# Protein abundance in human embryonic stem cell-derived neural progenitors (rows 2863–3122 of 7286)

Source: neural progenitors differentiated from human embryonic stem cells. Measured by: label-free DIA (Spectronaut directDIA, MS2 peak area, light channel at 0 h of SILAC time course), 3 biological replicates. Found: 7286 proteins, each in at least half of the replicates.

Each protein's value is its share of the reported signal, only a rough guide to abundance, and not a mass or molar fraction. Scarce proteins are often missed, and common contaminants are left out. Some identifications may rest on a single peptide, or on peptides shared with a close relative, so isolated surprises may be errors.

HIKESHI – Protein Hikeshi  47 ppm
EHMT2 – Histone-lysine N-methyltransferase EHMT2  47 ppm
LCMT1 – Leucine carboxyl methyltransferase 1  47 ppm
PLXNA1 – Plexin-A1  47 ppm
GGA2 – ADP-ribosylation factor-binding protein GGA2  47 ppm
IGBP1 – Immunoglobulin-binding protein 1  47 ppm
UTP6 – U3 small nucleolar RNA-associated protein 6 homolog  47 ppm
AS3MT – Arsenite methyltransferase  47 ppm
PHF3 – PHD finger protein 3  47 ppm
PPP6C – Serine/threonine-protein phosphatase 6 catalytic subunit  47 ppm
LYPLAL1 – Lysophospholipase-like protein 1  47 ppm
NCK2 – Cytoplasmic protein NCK2  47 ppm
FAH – Fumarylacetoacetase  47 ppm
TASOR2 – Protein TASOR 2  47 ppm
PPM1B – Protein phosphatase 1B  47 ppm
CD59 – CD59 glycoprotein  47 ppm
MPHOSPH8 – M-phase phosphoprotein 8  47 ppm
TIMM8A – Mitochondrial import inner membrane translocase subunit Tim8 A  47 ppm
LRCH4 – Leucine-rich repeat and calponin homology domain-containing protein 4  47 ppm
GLRX5 – Glutaredoxin-related protein 5, mitochondrial  47 ppm
ZEB2 – Zinc finger E-box-binding homeobox 2  47 ppm
BRSK2 – Serine/threonine-protein kinase BRSK2  47 ppm
SMARCAD1 – SWI/SNF-related matrix-associated actin-dependent regulator of chromatin subfamily A containing DEAD/H box 1  47 ppm
WDR36 – WD repeat-containing protein 36  47 ppm
LTV1 – Protein LTV1 homolog  47 ppm
AAGAB – Alpha- and gamma-adaptin-binding protein p34  47 ppm
SEC62 – Translocation protein SEC62  47 ppm
IRF3 – Interferon regulatory factor 3  47 ppm
PIP4K2B – Phosphatidylinositol 5-phosphate 4-kinase type-2 beta  47 ppm
HPCAL1 – Hippocalcin-like protein 1  47 ppm
ARHGEF10 – Rho guanine nucleotide exchange factor 10  47 ppm
PLK1 – Serine/threonine-protein kinase PLK1  47 ppm
SENP3 – Sentrin-specific protease 3  47 ppm
TKFC – Triokinase/FMN cyclase  47 ppm
PPP1R10 – Serine/threonine-protein phosphatase 1 regulatory subunit 10  47 ppm
BPNT2 – Golgi-resident adenosine 3',5'-bisphosphate 3'-phosphatase  47 ppm
LAMP5 – Lysosome-associated membrane glycoprotein 5  46 ppm
CEPT1 – Choline/ethanolaminephosphotransferase 1  46 ppm
ARL5B – ADP-ribosylation factor-like protein 5B  46 ppm
SCAF8 – SR-related and CTD-associated factor 8  46 ppm
LNPK – Endoplasmic reticulum junction formation protein lunapark  46 ppm
UNC13B – Protein unc-13 homolog B  46 ppm
MBOAT7 – Membrane-bound acylglycerophosphatidylinositol O-acyltransferase MBOAT7  46 ppm
PTP4A2 – Protein tyrosine phosphatase type IVA 2  46 ppm
POLA2 – DNA polymerase alpha subunit B  46 ppm
SORBS3 – Vinexin  46 ppm
EXOC1 – Exocyst complex component 1  46 ppm
PPP1R18 – Phostensin  46 ppm
ELP3 – Elongator complex protein 3  46 ppm
STAM – Signal transducing adapter molecule 1  46 ppm
MYO1C – Unconventional myosin-Ic  46 ppm
GIPC1 – PDZ domain-containing protein GIPC1  46 ppm
RBM34 – RNA-binding protein 34  46 ppm
YME1L1 – ATP-dependent zinc metalloprotease YME1L1  46 ppm
PUM2 – Pumilio homolog 2  46 ppm
HS1BP3 – HCLS1-binding protein 3  46 ppm
ATP6V1D – V-type proton ATPase subunit D  46 ppm
HAUS4 – HAUS augmin-like complex subunit 4  46 ppm
NOL11 – Nucleolar protein 11  46 ppm
ARHGAP35 – Rho GTPase-activating protein 35  46 ppm
CERS2 – Ceramide synthase 2  46 ppm
RBM27 – RNA-binding protein 27  46 ppm
LAMTOR3 – Ragulator complex protein LAMTOR3  46 ppm
PHAX – Phosphorylated adapter RNA export protein  46 ppm
ETHE1 – Persulfide dioxygenase ETHE1, mitochondrial  46 ppm
MRPL13 – Large ribosomal subunit protein uL13m  46 ppm
RHOT2 – Mitochondrial Rho GTPase 2  46 ppm
PITPNA – Phosphatidylinositol transfer protein alpha isoform  46 ppm
NOC4L – Nucleolar complex protein 4 homolog  46 ppm
EPM2AIP1 – EPM2A-interacting protein 1  46 ppm
DVL2 – Segment polarity protein dishevelled homolog DVL-2  46 ppm
TMA16 – Translation machinery-associated protein 16  46 ppm
RPIA – Ribose-5-phosphate isomerase  46 ppm
GADD45GIP1 – Large ribosomal subunit protein mL64  46 ppm
SALL3 – Sal-like protein 3  46 ppm
NOL10 – Nucleolar protein 10  46 ppm
DCK – Deoxycytidine kinase  46 ppm
DPP9 – Dipeptidyl peptidase 9  46 ppm
NDUFA12 – NADH dehydrogenase [ubiquinone] 1 alpha subcomplex subunit 12  46 ppm
CTDSPL2 – CTD small phosphatase-like protein 2  45 ppm
WASF1 – Actin-binding protein WASF1  45 ppm
DAGLB – Diacylglycerol lipase-beta  45 ppm
NECTIN1 – Nectin-1  45 ppm
UTP4 – U3 small nucleolar RNA-associated protein 4 homolog  45 ppm
ZC3HAV1 – Zinc finger CCCH-type antiviral protein 1  45 ppm
MRPS10 – Small ribosomal subunit protein uS10m  45 ppm
ANAPC7 – Anaphase-promoting complex subunit 7  45 ppm
MTMR2 – Phosphatidylinositol-3,5-bisphosphate 3-phosphatase MTMR2  45 ppm
SMAP2 – Stromal membrane-associated protein 2  45 ppm
SKIC3 – Superkiller complex protein 3  45 ppm
CDK5 – Cyclin-dependent kinase 5  45 ppm
RRM2B – Ribonucleoside-diphosphate reductase subunit M2 B  45 ppm
NIP7 – 60S ribosome subunit biogenesis protein NIP7 homolog  45 ppm
FAR1 – Fatty acyl-CoA reductase 1  45 ppm
EIF4E2 – Eukaryotic translation initiation factor 4E type 2  45 ppm
POGLUT1 – Protein O-glucosyltransferase 1  45 ppm
TCEAL4 – Transcription elongation factor A protein-like 4  45 ppm
RACGAP1 – Rac GTPase-activating protein 1  45 ppm
SPC25 – Kinetochore protein Spc25  45 ppm
FNBP1L – Formin-binding protein 1-like  45 ppm
TMED4 – Transmembrane emp24 domain-containing protein 4  45 ppm
HOXB4 – Homeobox protein Hox-B4  45 ppm
MFN2 – Mitofusin-2  45 ppm
SMAP – Small acidic protein  45 ppm
KIFC1 – Kinesin-like protein KIFC1  45 ppm
ATL2 – Atlastin-2  45 ppm
AGFG1 – Arf-GAP domain and FG repeat-containing protein 1  45 ppm
MDN1 – Midasin  45 ppm
LEFTY1 – Left-right determination factor 1  45 ppm
PEX14 – Peroxisomal membrane protein PEX14  45 ppm
TES – Testin  45 ppm
ARMC6 – Armadillo repeat-containing protein 6  45 ppm
PPT1 – Palmitoyl-protein thioesterase 1  45 ppm
SUGP1 – SURP and G-patch domain-containing protein 1  45 ppm
COMMD2 – COMM domain-containing protein 2  45 ppm
CIT – Citron Rho-interacting kinase  45 ppm
DDX41 – Probable ATP-dependent RNA helicase DDX41  45 ppm
NOL7 – U3 small nucleolar RNA-associated protein NOL7  45 ppm
SEC24B – Protein transport protein Sec24B  45 ppm
KIF1C – Kinesin-like protein KIF1C  45 ppm
WIPF2 – WAS/WASL-interacting protein family member 2  45 ppm
ABCB7 – Iron-sulfur clusters transporter ABCB7, mitochondrial  45 ppm
RHOB – Rho-related GTP-binding protein RhoB  45 ppm
ITGAV – Integrin alpha-V  45 ppm
SDCBP – Syntenin-1  45 ppm
FAM32A – Protein FAM32A  45 ppm
AGTRAP – Type-1 angiotensin II receptor-associated protein  45 ppm
NEO1 – Neogenin  45 ppm
RABGAP1 – Rab GTPase-activating protein 1  45 ppm
DAAM1 – Disheveled-associated activator of morphogenesis 1  45 ppm
NAV1 – Neuron navigator 1  45 ppm
WDR75 – WD repeat-containing protein 75  45 ppm
SSR3 – Translocon-associated protein subunit gamma  45 ppm
MZT2B – Mitotic-spindle organizing protein 2B  45 ppm
RTCA – RNA 3'-terminal phosphate cyclase  45 ppm
BUD13 – BUD13 homolog  45 ppm
CCDC86 – Coiled-coil domain-containing protein 86  45 ppm
POLR3A – DNA-directed RNA polymerase III subunit RPC1  44 ppm
CDK16 – Cyclin-dependent kinase 16  44 ppm
NAT14 – Probable N-acetyltransferase 14  44 ppm
SH3BP4 – SH3 domain-binding protein 4  44 ppm
FMR1 – Fragile X messenger ribonucleoprotein 1  44 ppm
EIF4EBP2 – Eukaryotic translation initiation factor 4E-binding protein 2  44 ppm
ORC2 – Origin recognition complex subunit 2  44 ppm
GBA1 – Lysosomal acid glucosylceramidase  44 ppm
LAMC1 – Laminin subunit gamma-1  44 ppm
TBL1X – F-box-like/WD repeat-containing protein TBL1X  44 ppm
UBE2Q1 – Ubiquitin-conjugating enzyme E2 Q1  44 ppm
GPSM1 – G-protein-signaling modulator 1  44 ppm
EARS2 – Nondiscriminating glutamyl-tRNA synthetase EARS2, mitochondrial  44 ppm
PYGL – Glycogen phosphorylase, liver form  44 ppm
METTL2B – tRNA N(3)-cytidine methyltransferase METTL2B  44 ppm
PAK1 – Serine/threonine-protein kinase PAK 1  44 ppm
GPC4 – Glypican-4  44 ppm
PDCL – Phosducin-like protein  44 ppm
USP9Y – Ubiquitin carboxyl-terminal hydrolase 9Y  44 ppm
CBL – E3 ubiquitin-protein ligase CBL  44 ppm
ATAT1 – Alpha-tubulin N-acetyltransferase 1  44 ppm
HSPB1 – Heat shock protein beta-1  44 ppm
UBE4B – Ubiquitin conjugation factor E4 B  44 ppm
IPO11 – Importin-11  44 ppm
LRWD1 – Leucine-rich repeat and WD repeat-containing protein 1  44 ppm
SETD3 – Actin-histidine N-methyltransferase  44 ppm
HMG20A – High mobility group protein 20A  44 ppm
GNG2 – Guanine nucleotide-binding protein G(I)/G(S)/G(O) subunit gamma-2  44 ppm
RUFY3 – Protein RUFY3  44 ppm
SAP130 – Histone deacetylase complex subunit SAP130  44 ppm
HBS1L – HBS1-like protein  44 ppm
NF1 – Neurofibromin  44 ppm
DDX20 – Probable ATP-dependent RNA helicase DDX20  44 ppm
NUCB2 – Nucleobindin-2  44 ppm
SNTB2 – Beta-2-syntrophin  44 ppm
MRPS21 – Small ribosomal subunit protein bS21m  44 ppm
FOXP4 – Forkhead box protein P4  44 ppm
ARFGEF1 – Brefeldin A-inhibited guanine nucleotide-exchange protein 1  44 ppm
DYNLT1 – Dynein light chain Tctex-type 1  44 ppm
CSNK1E – Casein kinase I isoform epsilon  44 ppm
ORC5 – Origin recognition complex subunit 5  44 ppm
PPT2 – Lysosomal thioesterase PPT2  44 ppm
WASF2 – Actin-binding protein WASF2  44 ppm
USP48 – Ubiquitin carboxyl-terminal hydrolase 48  44 ppm
ZC3H7B – Zinc finger CCCH domain-containing protein 7B  43 ppm
PPP1R14C – Protein phosphatase 1 regulatory subunit 14C  43 ppm
ARIH1 – E3 ubiquitin-protein ligase ARIH1  43 ppm
USP47 – Ubiquitin carboxyl-terminal hydrolase 47  43 ppm
GRK2 – Beta-adrenergic receptor kinase 1  43 ppm
MPRIP – Myosin phosphatase Rho-interacting protein  43 ppm
RIMOC1 – RAB7A-interacting MON1-CCZ1 complex subunit 1  43 ppm
VPS33B – Vacuolar protein sorting-associated protein 33B  43 ppm
LRATD2 – Protein LRATD2  43 ppm
ATXN3 – Ataxin-3  43 ppm
CDCA7L – Cell division cycle-associated 7-like protein  43 ppm
VIRMA – Protein virilizer homolog  43 ppm
MRPS35 – Small ribosomal subunit protein mS35  43 ppm
VPS33A – Vacuolar protein sorting-associated protein 33A  43 ppm
SYNE2 – Nesprin-2  43 ppm
NOP14 – Nucleolar protein 14  43 ppm
TRAPPC4 – Trafficking protein particle complex subunit 4  43 ppm
ZNF48 – Zinc finger protein 48  43 ppm
OTULINL – Inactive ubiquitin thioesterase OTULINL  43 ppm
MTR – Methionine synthase  43 ppm
STK39 – STE20/SPS1-related proline-alanine-rich protein kinase  43 ppm
EMC8 – ER membrane protein complex subunit 8  43 ppm
WASHC5 – WASH complex subunit 5  43 ppm
MRPL21 – Large ribosomal subunit protein bL21m  43 ppm
MRPL3 – Large ribosomal subunit protein uL3m  43 ppm
METAP2 – Methionine aminopeptidase 2  43 ppm
BRD2 – Bromodomain-containing protein 2  43 ppm
EMC2 – ER membrane protein complex subunit 2  43 ppm
GGPS1 – Geranylgeranyl pyrophosphate synthase  43 ppm
AARS2 – Alanine--tRNA ligase, mitochondrial  43 ppm
MRPL15 – Large ribosomal subunit protein uL15m  43 ppm
POLR1D – DNA-directed RNA polymerases I and III subunit RPAC2  43 ppm
SNX17 – Sorting nexin-17  43 ppm
DCTD – Deoxycytidylate deaminase  43 ppm
DNTTIP2 – Deoxynucleotidyltransferase terminal-interacting protein 2  43 ppm
DDX28 – Probable ATP-dependent RNA helicase DDX28  43 ppm
MIX23 – Protein MIX23  43 ppm
LSG1 – Large subunit GTPase 1 homolog  43 ppm
TRAPPC1 – Trafficking protein particle complex subunit 1  43 ppm
EXOSC5 – Exosome complex component RRP46  43 ppm
MEA1 – Male-enhanced antigen 1  43 ppm
CHURC1 – Protein Churchill  43 ppm
LGMN – Legumain  43 ppm
FAM133B – Protein FAM133B  43 ppm
STXBP1 – Syntaxin-binding protein 1  43 ppm
SRBD1 – S1 RNA-binding domain-containing protein 1  43 ppm
VEZF1 – Vascular endothelial zinc finger 1  43 ppm
GMPPA – Mannose-1-phosphate guanylyltransferase regulatory subunit alpha  43 ppm
CIAO1 – Probable cytosolic iron-sulfur protein assembly protein CIAO1  42 ppm
DDX49 – Probable ATP-dependent RNA helicase DDX49  42 ppm
TTI1 – TELO2-interacting protein 1 homolog  42 ppm
SLC7A1 – High affinity cationic amino acid transporter 1  42 ppm
DHX40 – Probable ATP-dependent RNA helicase DHX40  42 ppm
SEC24A – Protein transport protein Sec24A  42 ppm
NUDT16 – U8 snoRNA-decapping enzyme  42 ppm
TRIM2 – Tripartite motif-containing protein 2  42 ppm
KRR1 – KRR1 small subunit processome component homolog  42 ppm
ARVCF – Splicing regulator ARVCF  42 ppm
HIP1R – Huntingtin-interacting protein 1-related protein  42 ppm
CDC42EP2 – Cdc42 effector protein 2  42 ppm
SP8 – Transcription factor Sp8  42 ppm
IGFBPL1 – Insulin-like growth factor-binding protein-like 1  42 ppm
UCK1 – Uridine-cytidine kinase 1  42 ppm
NEDD4L – E3 ubiquitin-protein ligase NEDD4-like  42 ppm
PNO1 – RNA-binding protein PNO1  42 ppm
USP22 – Ubiquitin carboxyl-terminal hydrolase 22  42 ppm
UBXN4 – UBX domain-containing protein 4  42 ppm
MRPL58 – Large ribosomal subunit protein mL62  42 ppm
SMURF1 – E3 ubiquitin-protein ligase SMURF1  42 ppm
TJP2 – Tight junction protein 2  42 ppm
METTL3 – N(6)-adenosine-methyltransferase catalytic subunit METTL3  42 ppm
EED – Polycomb protein EED  42 ppm
IRF2BP1 – Interferon regulatory factor 2-binding protein 1  42 ppm
HIBADH – 3-hydroxyisobutyrate dehydrogenase, mitochondrial  42 ppm
POM121 – Nuclear envelope pore membrane protein POM 121  42 ppm
FAM120A – Constitutive coactivator of PPAR-gamma-like protein 1  42 ppm
TIMM17B – Mitochondrial import inner membrane translocase subunit Tim17-B  42 ppm
ALDH5A1 – Succinate-semialdehyde dehydrogenase, mitochondrial  42 ppm
KCMF1 – E3 ubiquitin-protein ligase KCMF1  42 ppm